# Proteome changes in ZAP-knockout human HFF-1 fibroblasts 72 h after cytomegalovirus infection [1-260 of 1040]

ZAP (ZC3HAV1) knockout HFF-1 primary human foreskin fibroblasts were infected with human cytomegalovirus (HCMV) at MOI 0.1 or mock-treated, and harvested after 72 h for whole-cell proteomics. ZAP is an interferon-stimulated antiviral protein that binds cytosine-rich RNA and promotes its decay. The knockout cells come from a CRISPR-edited, sorted pool rather than a single clone.

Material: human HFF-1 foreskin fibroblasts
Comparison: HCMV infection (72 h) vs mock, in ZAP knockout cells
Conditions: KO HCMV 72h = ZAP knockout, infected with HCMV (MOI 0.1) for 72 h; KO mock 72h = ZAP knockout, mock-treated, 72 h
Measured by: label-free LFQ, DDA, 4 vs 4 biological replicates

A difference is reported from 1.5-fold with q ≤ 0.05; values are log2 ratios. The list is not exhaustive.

Of 4667 proteins compared, 544 were higher and 496 lower in “KO HCMV 72h” than in “KO mock 72h”.

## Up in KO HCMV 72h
symbol	protein_id	protein	log2_fold_change	consistent_replicates
MX1	P20591	Interferon-induced GTP-binding protein Mx1	+11.4	4/4
IFIT2	P09913	Interferon-induced protein with tetratricopeptide repeats 2	+7.6	4/4
MKI67	P46013	Proliferation marker protein Ki-67	+6.1	4/4
IFIT3	O14879	Interferon-induced protein with tetratricopeptide repeats 3	+5.4	4/4
OAS3	Q9Y6K5	2'-5'-oligoadenylate synthase 3	+5.3	4/4
ZC3HAV1	Q7Z2W4	Zinc finger CCCH-type antiviral protein 1	+4.9	4/4
RIGI	O95786	Antiviral innate immune response receptor RIG-I	+4.5	4/4
IFIT1	P09914	Antiviral innate immune response effector IFIT1	+4.2	4/4
ISG15	P05161	Ubiquitin-like protein ISG15	+4.2	4/4
MX2	P20592	Interferon-induced GTP-binding protein Mx2	+3.8	4/4
NMES1	Q9C002	Normal mucosa of esophagus-specific gene 1 protein	+3.7	4/4
SMTN	P53814	Smoothelin	+3.6	4/4
TYMP	P19971	Thymidine phosphorylase	+3.2	4/4
DDX60	Q8IY21	Probable ATP-dependent RNA helicase DDX60	+3.1	4/4
PARP9	Q8IXQ6	Protein mono-ADP-ribosyltransferase PARP9	+3.1	4/4
KIF23	Q02241	Kinesin-like protein KIF23	+3.0	4/4
TOP2A	P11388	DNA topoisomerase 2-alpha	+2.8	4/4
UHRF1	Q96T88	E3 ubiquitin-protein ligase UHRF1	+2.8	4/4
RACGAP1	Q9H0H5	Rac GTPase-activating protein 1	+2.7	4/4
PLAU	P00749	Urokinase-type plasminogen activator	+2.5	4/4
RRM2	P31350	Ribonucleoside-diphosphate reductase subunit M2	+2.5	4/4
PARP14	Q460N5	Protein mono-ADP-ribosyltransferase PARP14	+2.4	4/4
TPX2	Q9ULW0	Targeting protein for Xklp2	+2.4	4/4
HLA-B	P01889	HLA class I histocompatibility antigen, B alpha chain	+2.3	4/4
LIG1	P18858	DNA ligase 1	+2.3	4/4
ANLN	Q9NQW6	Anillin	+2.1	4/4
LGALS3BP	Q08380	Galectin-3-binding protein	+2.1	4/4
HLA-C	P10321	HLA class I histocompatibility antigen, C alpha chain	+2.0	4/4
TMEM62	Q0P6H9	Transmembrane protein 62	+2.0	4/4
DHX58	Q96C10	ATP-dependent RNA helicase DHX58	+2.0	4/4
ESF1	Q9H501	ESF1 homolog	+2.0	4/4
SAMHD1	Q9Y3Z3	Deoxynucleoside triphosphate triphosphohydrolase SAMHD1	+1.9	4/4
KPNA2	P52292	Importin subunit alpha-1	+1.9	4/4
RB1	P06400	Retinoblastoma-associated protein	+1.9	4/4
PTGS2	P35354	Prostaglandin G/H synthase 2	+1.9	4/4
MMP1	P03956	Interstitial collagenase	+1.8	4/4
UBE2L6	O14933	Ubiquitin/ISG15-conjugating enzyme E2 L6	+1.8	4/4
MTHFD2	P13995	Bifunctional methylenetetrahydrofolate dehydrogenase/cyclohydrolase, mitochondrial	+1.7	4/4
AQR	O60306	RNA helicase aquarius	+1.7	4/4
HMGCR	P04035	3-hydroxy-3-methylglutaryl-coenzyme A reductase	+1.7	4/4
PNPT1	Q8TCS8	Polyribonucleotide nucleotidyltransferase 1, mitochondrial	+1.7	4/4
DTX3L	Q8TDB6	E3 ubiquitin-protein ligase DTX3L	+1.7	4/4
KIF4A	O95239	Chromosome-associated kinesin KIF4A	+1.6	4/4
TMEM70	Q9BUB7	Transmembrane protein 70, mitochondrial	+1.6	4/4
PODXL	O00592	Podocalyxin	+1.5	4/4
ZCCHC8	Q6NZY4	Zinc finger CCHC domain-containing protein 8	+1.5	4/4
ADGRE5	P48960	Adhesion G protein-coupled receptor E5	+1.5	4/4
SEC11C	Q9BY50	Signal peptidase complex catalytic subunit SEC11C	+1.5	4/4
APOL2	Q9BQE5	Apolipoprotein L2	+1.5	4/4
RNF149	Q8NC42	E3 ubiquitin-protein ligase RNF149	+1.5	4/4
RIF1	Q5UIP0	Telomere-associated protein RIF1	+1.5	4/4
CKB	P12277	Creatine kinase B-type	+1.5	4/4
MDC1	Q14676	Mediator of DNA damage checkpoint protein 1	+1.5	4/4
PSMB9	P28065	Proteasome subunit beta type-9	+1.4	4/4
IFI35	P80217	Interferon-induced 35 kDa protein	+1.4	4/4
MDN1	Q9NU22	Midasin	+1.4	4/4
B2M	P61769	Beta-2-microglobulin	+1.4	4/4
SRFBP1	Q8NEF9	Serum response factor-binding protein 1	+1.4	4/4
TAP2	Q03519	Antigen peptide transporter 2	+1.4	4/4
AGPAT5	Q9NUQ2	1-acyl-sn-glycerol-3-phosphate acyltransferase epsilon	+1.4	3/3
DDX21	Q9NR30	Nucleolar RNA helicase 2	+1.4	4/4
DDX10	Q13206	Probable ATP-dependent RNA helicase DDX10	+1.4	4/4
CDK1	P06493	Cyclin-dependent kinase 1	+1.4	4/4
SUPV3L1	Q8IYB8	ATP-dependent RNA helicase SUPV3L1, mitochondrial	+1.4	4/4
ABHD6	Q9BV23	Monoacylglycerol lipase ABHD6	+1.4	4/4
BOLA3	Q53S33	BolA-like protein 3	+1.4	3/3
STAT1	P42224	Signal transducer and activator of transcription 1-alpha/beta	+1.4	4/4
LYAR	Q9NX58	Cell growth-regulating nucleolar protein	+1.3	4/4
SLC25A4	P12235	ADP/ATP translocase 1	+1.3	4/4
ATP6V0A2	Q9Y487	V-type proton ATPase 116 kDa subunit a 2	+1.3	4/4
ENO2	P09104	Gamma-enolase	+1.3	4/4
BTN2A1	Q7KYR7	Butyrophilin subfamily 2 member A1	+1.3	4/4
FBXW11	Q9UKB1	F-box/WD repeat-containing protein 11	+1.3	4/4
TAP1	Q03518	Antigen peptide transporter 1	+1.3	4/4
SEC23B	Q15437	Protein transport protein Sec23B	+1.3	4/4
PPIF	P30405	Peptidyl-prolyl cis-trans isomerase F, mitochondrial	+1.3	4/4
SCAMP4	Q969E2	Secretory carrier-associated membrane protein 4	+1.3	3/3
POR	P16435	NADPH--cytochrome P450 reductase	+1.3	4/4
POLR1B	Q9H9Y6	DNA-directed RNA polymerase I subunit RPA2	+1.3	4/4
SOAT1	P35610	Sterol O-acyltransferase 1	+1.2	4/4
CISD2	Q8N5K1	CDGSH iron-sulfur domain-containing protein 2	+1.2	4/4
MED23	Q9ULK4	Mediator of RNA polymerase II transcription subunit 23	+1.2	4/4
HTRA2	O43464	Serine protease HTRA2, mitochondrial	+1.2	4/4
DNAJC1	Q96KC8	DnaJ homolog subfamily C member 1	+1.2	4/4
AGTRAP	Q6RW13	Type-1 angiotensin II receptor-associated protein	+1.2	4/4
EED	O75530	Polycomb protein EED	+1.2	4/4
UGCG	Q16739	Ceramide glucosyltransferase	+1.2	4/4
HSPA9	P38646	Stress-70 protein, mitochondrial	+1.2	4/4

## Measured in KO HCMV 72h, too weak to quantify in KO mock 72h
gene	protein_id	name	replicates_detected
OAS2	P29728	2'-5'-oligoadenylate synthase 2	4/4
OASL	Q15646	2'-5'-oligoadenylate synthase-like protein	4/4
OAS1	P00973	2'-5'-oligoadenylate synthase 1	4/4
CMPK2	Q5EBM0	UMP-CMP kinase 2, mitochondrial	4/4
BST2	Q10589	Bone marrow stromal antigen 2	4/4
CDK5RAP1	Q96SZ6	Mitochondrial tRNA methylthiotransferase CDK5RAP1	4/4
CROCC	Q5TZA2	Rootletin	4/4
RAB11FIP1	Q6WKZ4	Rab11 family-interacting protein 1	4/4
ATR	Q13535	Serine/threonine-protein kinase ATR	4/4
REEP4	Q9H6H4	Receptor expression-enhancing protein 4	4/4
SLC4A2	P04920	Anion exchange protein 2	4/4
KIFC1	Q9BW19	Kinesin-like protein KIFC1	4/4
TNFRSF10D	Q9UBN6	Tumor necrosis factor receptor superfamily member 10D	4/4
HERC5	Q9UII4	E3 ISG15--protein ligase HERC5	4/4
HERC6	Q8IVU3	Probable E3 ubiquitin-protein ligase HERC6	4/4
DPM3	Q9P2X0	Dolichol-phosphate mannosyltransferase subunit 3	4/4
LGALS9	O00182	Galectin-9	4/4
STXBP2	Q15833	Syntaxin-binding protein 2	4/4
SLC20A1	Q8WUM9	Sodium-dependent phosphate transporter 1	4/4
UBE2S	Q16763	Ubiquitin-conjugating enzyme E2 S	4/4
OGFOD1	Q8N543	Prolyl 3-hydroxylase OGFOD1	4/4
TRMT61A	Q96FX7	tRNA (adenine(58)-N(1))-methyltransferase catalytic subunit TRMT61A	4/4
CCNB1	P14635	G2/mitotic-specific cyclin-B1	4/4
CD320	Q9NPF0	CD320 antigen	4/4
HDHD3	Q9BSH5	Haloacid dehalogenase-like hydrolase domain-containing protein 3	4/4
PRC1	O43663	Protein regulator of cytokinesis 1	4/4
PTDSS2	Q9BVG9	Phosphatidylserine synthase 2	4/4
KIF2C	Q99661	Kinesin-like protein KIF2C	4/4
MED17	Q9NVC6	Mediator of RNA polymerase II transcription subunit 17	4/4
AURKB	Q96GD4	Aurora kinase B	4/4
CHAF1B	Q13112	Chromatin assembly factor 1 subunit B	4/4
ISG20	Q96AZ6	Interferon-stimulated gene 20 kDa protein	4/4
HLA-F	P30511	HLA class I histocompatibility antigen, alpha chain F	4/4
CPEB4	Q17RY0	Cytoplasmic polyadenylation element-binding protein 4	4/4
CKAP2	Q8WWK9	Cytoskeleton-associated protein 2	4/4
IFI44	Q8TCB0	Interferon-induced protein 44	4/4
KIF20A	O95235	Kinesin-like protein KIF20A	4/4
CDCA8	Q53HL2	Borealin	4/4
CMSS1	Q9BQ75	Protein CMSS1	4/4
NIPBL	Q6KC79	Nipped-B-like protein	4/4
DNAJB9	Q9UBS3	DnaJ homolog subfamily B member 9	4/4
GMPR	P36959	GMP reductase 1	4/4
INCENP	Q9NQS7	Inner centromere protein	4/4
DMAC1	Q96GE9	Distal membrane-arm assembly complex protein 1	4/4
NCAPD3	P42695	Condensin-2 complex subunit D3	4/4
SLC12A7	Q9Y666	Solute carrier family 12 member 7	4/4
NSUN5	Q96P11	28S rRNA (cytosine-C(5))-methyltransferase	4/4
FANCI	Q9NVI1	Fanconi anemia group I protein	4/4
MET	P08581	Hepatocyte growth factor receptor	4/4
APOE	P02649	Apolipoprotein E	4/4
YRDC	Q86U90	Threonylcarbamoyl-AMP synthase	4/4
GATB	O75879	Glutamyl-tRNA(Gln) amidotransferase subunit B, mitochondrial	4/4
TPST2	O60704	Protein-tyrosine sulfotransferase 2	4/4
MASTL	Q96GX5	Serine/threonine-protein kinase greatwall	4/4
POLR3A	O14802	DNA-directed RNA polymerase III subunit RPC1	4/4
CD274	Q9NZQ7	Programmed cell death 1 ligand 1	4/4
ADO	Q96SZ5	2-aminoethanethiol dioxygenase	4/4
DIAPH3	Q9NSV4	Protein diaphanous homolog 3	4/4
CTDSPL2	Q05D32	CTD small phosphatase-like protein 2	4/4
AGPAT4	Q9NRZ5	1-acyl-sn-glycerol-3-phosphate acyltransferase delta	4/4
AURKA	O14965	Aurora kinase A	4/4
SMURF2	Q9HAU4	E3 ubiquitin-protein ligase SMURF2	4/4
FAR2	Q96K12	Fatty acyl-CoA reductase 2	4/4
NCAPG2	Q86XI2	Condensin-2 complex subunit G2	4/4
GRPEL2	Q8TAA5	GrpE protein homolog 2, mitochondrial	4/4
MYO19	Q96H55	Unconventional myosin-XIX	4/4
UNC93B1	Q9H1C4	Protein unc-93 homolog B1	4/4
CHTF18	Q8WVB6	Chromosome transmission fidelity protein 18 homolog	4/4
DHFR/DHFR2	P00374	Dihydrofolate reductase	4/4
RPS6KA1	Q15418	Ribosomal protein S6 kinase alpha-1	4/4
CDC20	Q12834	Cell division cycle protein 20 homolog	4/4
WDR47	O94967	WD repeat-containing protein 47	4/4
SCAP	Q12770	Sterol regulatory element-binding protein cleavage-activating protein	4/4
POLRMT	O00411	DNA-directed RNA polymerase, mitochondrial	4/4
C12orf57	Q99622	Protein C10	4/4
ABCB8	Q9NUT2	Mitochondrial potassium channel ATP-binding subunit	4/4
NCAPH2	Q6IBW4	Condensin-2 complex subunit H2	4/4
ERO1B	Q86YB8	ERO1-like protein beta	4/4
COL15A1	P39059	Collagen alpha-1(XV) chain	4/4
KIF16B	Q96L93	Kinesin-like protein KIF16B	4/4

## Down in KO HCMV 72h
symbol	accession	name	log2_fold_change	consistent_replicates
COL3A1	P02461	Collagen alpha-1(III) chain	-7.1	4/4
COL1A1	P02452	Collagen alpha-1(I) chain	-5.0	4/4
COLEC12	Q5KU26	Collectin-12	-4.3	2/2
COL1A2	P08123	Collagen alpha-2(I) chain	-4.2	4/4
TMEM63A	O94886	Mechanosensitive cation channel TMEM63A	-4.1	2/2
CEMIP	Q8WUJ3	Cell migration-inducing and hyaluronan-binding protein	-3.4	4/4
PCOLCE	Q15113	Procollagen C-endopeptidase enhancer 1	-3.2	4/4
PDCD4	Q53EL6	Programmed cell death protein 4	-3.0	4/4
ARMC9	Q7Z3E5	LisH domain-containing protein ARMC9	-2.8	4/4
PDGFRA	P16234	Platelet-derived growth factor receptor alpha	-2.7	3/3
IRAG1	Q9Y6F6	Inositol 1,4,5-triphosphate receptor associated 1	-2.7	2/2
COL12A1	Q99715	Collagen alpha-1(XII) chain	-2.7	4/4
LMOD1	P29536	Leiomodin-1	-2.6	4/4
GPC1	P35052	Glypican-1	-2.4	4/4
PDE5A	O76074	cGMP-specific 3',5'-cyclic phosphodiesterase	-2.3	2/2
CRABP2	P29373	Cellular retinoic acid-binding protein 2	-2.3	4/4
TPM1	P09493	Tropomyosin alpha-1 chain	-2.3	4/4
MXRA5	Q9NR99	Matrix-remodeling-associated protein 5	-2.3	4/4
TMEM119	Q4V9L6	Transmembrane protein 119	-2.2	3/3
GJA1	P17302	Gap junction alpha-1 protein	-2.2	3/3
IGFBP5	P24593	Insulin-like growth factor-binding protein 5	-2.2	4/4
PTPN13	Q12923	Tyrosine-protein phosphatase non-receptor type 13	-2.2	4/4
PPP1R9B	Q96SB3	Neurabin-2	-2.1	4/4
TRHDE	Q9UKU6	Thyrotropin-releasing hormone-degrading ectoenzyme	-2.1	4/4
ADAMTS1	Q9UHI8	A disintegrin and metalloproteinase with thrombospondin motifs 1	-2.1	2/2
ARHGAP35	Q9NRY4	Rho GTPase-activating protein 35	-2.1	4/4
SYNPO2	Q9UMS6	Synaptopodin-2	-2.1	4/4
PDGFRB	P09619	Platelet-derived growth factor receptor beta	-2.1	4/4
DHRS3	O75911	Short-chain dehydrogenase/reductase 3	-2.0	4/4
SULF1	Q8IWU6	Extracellular sulfatase Sulf-1	-2.0	4/4
THBS1	P07996	Thrombospondin-1	-2.0	4/4
TPM2	P07951	Tropomyosin beta chain	-2.0	4/4
TGFB1I1	O43294	Transforming growth factor beta-1-induced transcript 1 protein	-2.0	4/4
RDH10	Q8IZV5	Retinol dehydrogenase 10	-2.0	3/3
TBC1D10A	Q9BXI6	TBC1 domain family member 10A	-2.0	3/3
LRRC15	Q8TF66	Leucine-rich repeat-containing protein 15	-2.0	4/4
ITGA11	Q9UKX5	Integrin alpha-11	-1.9	4/4
FRMD6	Q96NE9	FERM domain-containing protein 6	-1.9	4/4
CD248	Q9HCU0	Endosialin	-1.8	4/4
LUM	P51884	Lumican	-1.8	4/4
C1orf198	Q9H425	Uncharacterized protein C1orf198	-1.8	4/4
MYLK	Q15746	Myosin light chain kinase, smooth muscle	-1.8	4/4
FBLIM1	Q8WUP2	Filamin-binding LIM protein 1	-1.8	4/4
LOX	P28300	Protein-lysine 6-oxidase	-1.8	4/4
ADD3	Q9UEY8	Gamma-adducin	-1.8	4/4
APPL2	Q8NEU8	DCC-interacting protein 13-beta	-1.8	4/4
HDAC7	Q8WUI4	Histone deacetylase 7	-1.7	2/2
SACS	Q9NZJ4	Sacsin	-1.7	4/4
ANTXR1	Q9H6X2	Anthrax toxin receptor 1	-1.7	4/4
COBLL1	Q53SF7	Cordon-bleu protein-like 1	-1.7	4/4
FHL1	Q13642	Four and a half LIM domains protein 1	-1.7	4/4
SGCD	Q92629	Delta-sarcoglycan	-1.7	4/4
COL5A1	P20908	Collagen alpha-1(V) chain	-1.6	4/4
DENND2B	P78524	DENN domain-containing protein 2B	-1.6	2/2
MYL9	P24844	Myosin regulatory light polypeptide 9	-1.6	4/4
ARHGAP5	Q13017	Rho GTPase-activating protein 5	-1.6	4/4
LMCD1	Q9NZU5	LIM and cysteine-rich domains protein 1	-1.6	3/3
ALDH1A1	P00352	Aldehyde dehydrogenase 1A1	-1.6	4/4
PTGIS	Q16647	Prostacyclin synthase	-1.6	3/3
AK5	Q9Y6K8	Adenylate kinase isoenzyme 5	-1.6	4/4
HSPB6	O14558	Heat shock protein beta-6	-1.6	4/4
COL5A2	P05997	Collagen alpha-2(V) chain	-1.5	4/4
SIDT2	Q8NBJ9	SID1 transmembrane family member 2	-1.5	3/3
MARCKS	P29966	Myristoylated alanine-rich C-kinase substrate	-1.5	4/4
TAGLN	Q01995	Transgelin	-1.5	4/4
ITGA4	P13612	Integrin alpha-4	-1.5	4/4
SPARC	P09486	SPARC	-1.5	4/4
RECK	O95980	Reversion-inducing cysteine-rich protein with Kazal motifs	-1.5	4/4
SDC1	P18827	Syndecan-1	-1.5	2/2
CALD1	Q05682	Caldesmon	-1.5	4/4
PALLD	Q8WX93	Palladin	-1.5	4/4
FBLN1	P23142	Fibulin-1	-1.5	3/3
FARP1	Q9Y4F1	FERM, ARHGEF and pleckstrin domain-containing protein 1	-1.4	4/4
EHD2	Q9NZN4	EH domain-containing protein 2	-1.4	4/4
MOXD1	Q6UVY6	DBH-like monooxygenase protein 1	-1.4	4/4
LXN	Q9BS40	Latexin	-1.4	4/4
DNM1	Q05193	Dynamin-1	-1.4	3/3
ANKRD13A	Q8IZ07	Ankyrin repeat domain-containing protein 13A	-1.4	4/4
SSH3	Q8TE77	Protein phosphatase Slingshot homolog 3	-1.3	4/4
SNX18	Q96RF0	Sorting nexin-18	-1.3	4/4
DAB2	P98082	Disabled homolog 2	-1.3	4/4
FKRP	Q9H9S5	Ribitol 5-phosphate transferase FKRP	-1.3	4/4
MYPN	Q86TC9	Myopalladin	-1.3	4/4
PAPSS2	O95340	Bifunctional 3'-phosphoadenosine 5'-phosphosulfate synthase 2	-1.3	4/4
ZEB1	P37275	Zinc finger E-box-binding homeobox 1	-1.3	3/3
FSTL1	Q12841	Follistatin-related protein 1	-1.3	4/4
ACO1	P21399	Cytoplasmic aconitate hydratase	-1.3	4/4
FHL2	Q14192	Four and a half LIM domains protein 2	-1.3	4/4

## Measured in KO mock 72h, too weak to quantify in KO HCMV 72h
gene	accession	description	replicates_detected
CTHRC1	Q96CG8	Collagen triple helix repeat-containing protein 1	4/4
BICC1	Q9H694	Protein bicaudal C homolog 1	4/4
ROBO1	Q9Y6N7	Roundabout homolog 1	4/4
TRIM16/TRIM16L	O95361	Tripartite motif-containing protein 16	4/4

Interferon-stimulated proteins (MX1, IFIT2, OAS1–3, OASL, BST2) and proliferation proteins (Ki-67, TOP2A, KIF23, RACGAP1, UHRF1) rise, while collagen III falls over 100-fold along with collagen I, collectin-12 and PCOLCE. TRAIL decoy receptor TNFRSF10D is detected only in infected cells. ZAP protein is still detected and induced on infection in this knockout pool.